**Glycolytic and related metabolites in AMPK-deficient mouse macrophages after 18 h of lipopolysaccharide**

Macrophages were differentiated from the bone marrow of AMPK-knockout mice, and the cells were either left unstimulated or exposed to lipopolysaccharide (LPS) for 18 hours. A small targeted panel covered sugar phosphates, TCA intermediates, adenine nucleotides and redox cofactors. AMPK is the cell's main energy-sensing kinase, and LPS is a Gram-negative bacterial cell wall component that triggers inflammatory activation and increased glycolysis in macrophages. The deleted AMPK subunit is not specified.

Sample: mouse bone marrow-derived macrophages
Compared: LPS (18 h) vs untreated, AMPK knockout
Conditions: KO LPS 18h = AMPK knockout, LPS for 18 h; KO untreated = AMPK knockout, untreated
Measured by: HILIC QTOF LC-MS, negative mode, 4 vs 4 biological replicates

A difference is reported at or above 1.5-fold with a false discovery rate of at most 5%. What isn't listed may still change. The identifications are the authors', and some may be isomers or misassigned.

Of 18 compounds tested, 5 were higher and none lower in “KO LPS 18h” than in “KO untreated”.

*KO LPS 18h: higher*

| compound | factor | same direction in |
| --- | --- | --- |
| Phosphoenolpyruvic acid | 60x | 4/4 |
| 2-Phosphoglyceric acid or 3-Phosphoglyceric acid | 4.7x | 4/4 |
| Sedoheptulose 7-phosphate | 3x | 4/4 |
| Acetyl-CoA | 2.3x | 4/4 |
| Hexose phosphate | 2.1x | 4/4 |

The strongest increase is in phosphoenolpyruvate, and 2/3-phosphoglycerate also rises, so the late glycolytic intermediates ahead of pyruvate kinase build up. Sedoheptulose 7-phosphate, acetyl-CoA and hexose phosphate also rise.